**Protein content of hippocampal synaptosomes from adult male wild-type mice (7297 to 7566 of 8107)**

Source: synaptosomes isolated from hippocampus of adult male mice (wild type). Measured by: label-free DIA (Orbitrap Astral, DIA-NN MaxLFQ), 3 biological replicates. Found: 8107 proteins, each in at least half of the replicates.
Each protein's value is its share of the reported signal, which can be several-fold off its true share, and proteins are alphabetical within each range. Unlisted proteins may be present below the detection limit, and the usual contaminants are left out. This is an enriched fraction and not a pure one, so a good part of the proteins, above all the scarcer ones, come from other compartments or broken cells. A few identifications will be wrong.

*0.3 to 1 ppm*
* 2700097O09Rik
* 3110009E18Rik
* Acy3 — annotated in: apical cell membrane and cytoplasm
* Ada — annotated in: cell membrane and cell junction
* Adarb1 — annotated in: nucleus and nucleolus
* Akap17a
* Alg3 — annotated in: endoplasmic reticulum
* Alk — annotated in: cell membrane
* Apaf1 — annotated in: cytoplasm
* Arhgap18 — annotated in: cytoplasm
* Arsg — annotated in: lysosome
* Asb13
* Atp12a — annotated in: apical cell membrane
* Atp7a — annotated in: Golgi and cell membrane
* Bad — annotated in: mitochondrion and cytoplasm
* Bche — annotated in: secreted
* Brat1 — annotated in: nucleus and cytoplasm
* Ccdc141 — annotated in: cytoplasm and cytoskeleton
* Ccdc50 — annotated in: cytoplasm
* Cdkal1 — annotated in: endoplasmic reticulum
* Chlsn — annotated in: secreted
* Chml — annotated in: cytoplasm and cytosol
* Chpf — annotated in: Golgi and cytoplasm
* Chst11 — annotated in: Golgi
* Chsy3 — annotated in: Golgi
* Cntn5 — annotated in: cell membrane
* Cntnap3
* Coch — annotated in: secreted and extracellular space
* Cyb561 — annotated in: cytoplasmic vesicle and secretory vesicle
* Cyp2u1 — annotated in: endoplasmic reticulum and microsome membrane
* Cys1 — annotated in: cell projection and cilium membrane
* Dcaf1 — annotated in: cytoplasm and nucleus
* Dcaf10
* Dcaf12l1
* Dcp1b — annotated in: cytoplasm and nucleus
* Dcp2 — annotated in: cytoplasm and p-body
* Def8
* Dipk2a — annotated in: Golgi and cytoplasmic vesicle
* Dok4
* Dpp4 — annotated in: secreted and cell membrane
* Epha10 — annotated in: cell membrane
* Eps8l1 — annotated in: cytoplasm
* Erf — annotated in: nucleus
* Fads6 — annotated in: membrane
* Fam114a1 — annotated in: cytoplasm
* Fam53c
* Fbln1 — annotated in: secreted and extracellular space
* Fkrp — annotated in: Golgi and secreted
* Fnip1 — annotated in: lysosome and cytoplasm
* Foxg1 — annotated in: nucleus
* Foxo1 — annotated in: cytoplasm and nucleus
* Fra10ac1 — annotated in: nucleus
* Frmd6 — annotated in: cytoplasm and cell membrane
* Gemin8 — annotated in: nucleus and gem
* Gm20547
* Gmeb2 — annotated in: nucleus and cytoplasm
* Grwd1 — annotated in: nucleus and nucleolus
* Gtf2e1 — annotated in: nucleus
* Gtf2h3 — annotated in: nucleus
* Gtf3c5 — annotated in: nucleus
* Heatr5a
* Hltf — annotated in: cytoplasm and nucleus
* Hpdl — annotated in: mitochondrion
* Ifit3 — annotated in: cytoplasm and mitochondrion
* Ift27 — annotated in: cell projection and cilium
* Ift80 — annotated in: cytoplasm and cytoskeleton
* Ighmbp2 — annotated in: nucleus and cytoplasm
* Inmt — annotated in: cytoplasm
* Ints1 — annotated in: nucleus
* Ints9 — annotated in: nucleus and cytoplasm
* Itih5 — annotated in: secreted
* Josd1 — annotated in: cell membrane and cytoplasm
* Kcns2 — annotated in: cell membrane
* Leo1 — annotated in: nucleus
* Lig3 — annotated in: nucleus
* Lrrc41
* Map2k3
* Matn2 — annotated in: secreted
* Med23 — annotated in: nucleus
* Metap1d — annotated in: mitochondrion
* Mfsd3 — annotated in: membrane
* Mgat3 — annotated in: Golgi
* Mgat5 — annotated in: Golgi and perikaryon
* Mnat1 — annotated in: nucleus
* Morf4l2 — annotated in: nucleus
* Mrc1 — annotated in: endosome membrane and cell membrane
* Mre11 — annotated in: nucleus and chromosome
* Mrm3 — annotated in: mitochondrion
* Mrpl33 — annotated in: mitochondrion
* Mrpl34 — annotated in: mitochondrion
* Mvb12a — annotated in: cytoplasm and cytoskeleton
* Mycbp — annotated in: cytoplasm and nucleus
* Nat1 — annotated in: cytoplasm
* Nelfa — annotated in: nucleus
* Nhsl3
* Nphp4 — annotated in: cytoplasm and cytoskeleton
* Nsmaf
* Nudt15
* Orai3 — annotated in: cell membrane
* Pafah2 — annotated in: cytoplasm and membrane
* Paqr8 — annotated in: cell membrane
* Parvg — annotated in: cell junction and focal adhesion
* Pbx1 — annotated in: nucleus
* Pcdhga9
* Peg3 — annotated in: nucleus and cytoplasm
* Phlda1 — annotated in: cytoplasm and cytoplasmic vesicle
* Pigl — annotated in: endoplasmic reticulum
* Pklr
* Plekhg1
* Polr2d — annotated in: nucleus
* Polr3e — annotated in: nucleus
* Pop1
* Ppp4r1
* Prkcq — annotated in: cytoplasm and cell membrane
* Prorsd1
* Prr5
* Ptgs2 — annotated in: microsome membrane and endoplasmic reticulum
* Ptov1 — annotated in: cytoplasm and nucleus
* Pttg1ip — annotated in: cell membrane and cytoplasm
* Pycr1 — annotated in: mitochondrion
* Rab39a — annotated in: cell membrane and cytoplasmic vesicle
* Rad21 — annotated in: nucleus and chromosome
* Rasd2 — annotated in: cell membrane
* Rel — annotated in: nucleus
* Rerg — annotated in: cytoplasm
* Ric1 — annotated in: cytoplasm and cytosol
* Rnf187 — annotated in: cytoplasm and nucleus
* Rprd2
* Rsph9 — annotated in: cytoplasm and cytoskeleton
* Scin — annotated in: cytoplasm and cytoskeleton
* Sesn1 — annotated in: nucleus and cytoplasm
* Setd1a — annotated in: nucleus and chromosome
* Shb — annotated in: cytoplasm and cell membrane
* Slc6a13 — annotated in: cell membrane and basolateral cell membrane
* Slc6a20a — annotated in: apical cell membrane
* Slc7a6os — annotated in: cytoplasm and nucleus
* Smarcad1 — annotated in: nucleus and chromosome
* Snx11 — annotated in: cell membrane and endosome
* Sowahb
* Srxn1 — annotated in: cytoplasm
* Sspn — annotated in: cell membrane and sarcolemma
* St8sia5 — annotated in: Golgi
* Sulf2 — annotated in: endoplasmic reticulum and Golgi
* Tapbp — annotated in: endoplasmic reticulum
* Tbc1d16
* Tefm — annotated in: mitochondrion
* Tlk1 — annotated in: nucleus
* Tmem201 — annotated in: nucleus
* Traf7 — annotated in: cytoplasmic vesicle and cytoplasm
* Trhr — annotated in: cell membrane
* Trmt10a — annotated in: nucleus and nucleolus
* Tsen15 — annotated in: nucleus and nucleolus
* Tspyl5
* Tti1 — annotated in: cytoplasm
* Txlng — annotated in: nucleus and cytoplasm
* Uggt2
* Unc119b — annotated in: cell projection and cilium
* Unkl — annotated in: cytoplasm and nucleus
* Usp21 — annotated in: cytoplasm and nucleus
* Vash1 — annotated in: cytoplasm and secreted
* Vstm2l
* Vwa5b2
* Vxn — annotated in: cell membrane and nucleus
* Wdr19 — annotated in: cell projection and cilium
* Xiap — annotated in: cytoplasm and nucleus
* Zdbf2
* Zdhhc23 — annotated in: Golgi
* Zfand5 — annotated in: cytoplasm
* Znf385a — annotated in: cytoplasm and nucleus

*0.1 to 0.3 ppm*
* Abtb2
* Arl6ip4 — annotated in: nucleus and nucleolus
* Atxn1 — annotated in: cytoplasm and nucleus
* Axl — annotated in: cell membrane
* Bcl7a
* Bloc1s4 — annotated in: cytoplasm
* Btbd2
* C1qtnf5 — annotated in: secreted
* Capn10
* Cdan1 — annotated in: cytoplasm and nucleus
* Cdc40 — annotated in: nucleus
* Cdk20 — annotated in: nucleus and cytoplasm
* Chic1 — annotated in: cell membrane and cytoplasmic vesicle
* Cluap1 — annotated in: cell projection and cilium
* Dlc1 — annotated in: cytoplasm and cell junction
* Dnaaf9
* Dnmbp — annotated in: cytoplasm and Golgi
* Drd1 — annotated in: cell membrane and endoplasmic reticulum
* Ep400 — annotated in: nucleus
* Epha3 — annotated in: cell membrane and secreted
* Ercc3 — annotated in: nucleus
* Fam193a
* Fbxo9 — annotated in: cytoplasm
* Fcgr2 — annotated in: cell membrane and cytoplasm
* Fmn1 — annotated in: nucleus and cytoplasm
* Fmo5 — annotated in: microsome membrane and endoplasmic reticulum
* Fmod — annotated in: secreted and extracellular space
* Foxo3 — annotated in: cytoplasm and cytosol
* Frmpd1 — annotated in: cytoplasm and cytosol
* Gmeb1 — annotated in: nucleus and cytoplasm
* Gse1
* Gtf3c2 — annotated in: nucleus
* Hdac10 — annotated in: cytoplasm and nucleus
* Hdac8 — annotated in: nucleus and chromosome
* Ighg2b — annotated in: cell membrane and secreted
* Impa2 — annotated in: cytoplasm
* Inpp5d — annotated in: cytoplasm and cell membrane
* Insyn2a — annotated in: postsynaptic density
* Isg15 — annotated in: cytoplasm and secreted
* Kiaa2013 — annotated in: membrane
* Lgals3 — annotated in: cytoplasm and nucleus
* Lgals3bp — annotated in: secreted and extracellular space
* Lmbr1 — annotated in: membrane
* Lsm5 — annotated in: nucleus
* Lsp1 — annotated in: cell membrane
* Lyrm1
* Mast2 — annotated in: membrane and cytoplasm
* Mcl1 — annotated in: membrane and cytoplasm
* Mgat4a — annotated in: Golgi and secreted
* Mtss1 — annotated in: cytoplasm and cytoskeleton
* Nle1 — annotated in: nucleus and nucleolus
* Npm3 — annotated in: nucleus and nucleolus
* Osbpl5 — annotated in: endoplasmic reticulum
* Pcp4l1
* Pdgfra — annotated in: cell membrane and cell projection
* Pdzrn3 — annotated in: synapse and cytoplasm
* Phykpl — annotated in: mitochondrion
* Pigq — annotated in: membrane
* Plcg2 — annotated in: membrane raft
* Pm20d1 — annotated in: secreted
* Pnma2 — annotated in: nucleus and nucleolus
* Ppp1r18 — annotated in: cytoplasm and cytoskeleton
* Ppp1r3e
* Ptma — annotated in: nucleus
* Ralgps2 — annotated in: cytoplasm and cell membrane
* Ramac — annotated in: nucleus
* Reep3 — annotated in: endoplasmic reticulum
* Rhpn2 — annotated in: cytoplasm and perinuclear region
* Rnf115 — annotated in: cytoplasm and cytoplasmic vesicle
* Rnf13 — annotated in: endoplasmic reticulum and late endosome membrane
* Rnf149 — annotated in: membrane
* Rpia
* Rundc1
* Rxrb — annotated in: nucleus and cytoplasm
* Samd12
* Sema3e — annotated in: secreted
* Sema6a — annotated in: cell membrane
* Serpinf2 — annotated in: secreted
* Sin3a — annotated in: nucleus and nucleolus
* Skt — annotated in: cytoplasm and cytoskeleton
* Slc17a5 — annotated in: basolateral cell membrane and cytoplasmic vesicle
* Smchd1 — annotated in: chromosome
* Smyd2 — annotated in: cytoplasm and cytosol
* Snx29
* Ssh1 — annotated in: cytoplasm and cytoskeleton
* Sult1a1 — annotated in: cytoplasm
* Sun2 — annotated in: nucleus and endosome membrane
* Syt9 — annotated in: cytoplasmic vesicle and secretory vesicle
* Tcirg1
* Tent4b — annotated in: nucleus and nucleolus
* Terf2 — annotated in: nucleus and chromosome
* Tfb2m — annotated in: mitochondrion
* Tgfb1i1 — annotated in: cell junction and focal adhesion
* Tmem131 — annotated in: membrane
* Tmem51 — annotated in: membrane
* Triap1 — annotated in: mitochondrion
* Tti2
* Uhmk1 — annotated in: nucleus
* Usp40
* Zcchc8 — annotated in: nucleus and nucleoplasm
* Znrf2 — annotated in: endosome membrane and lysosome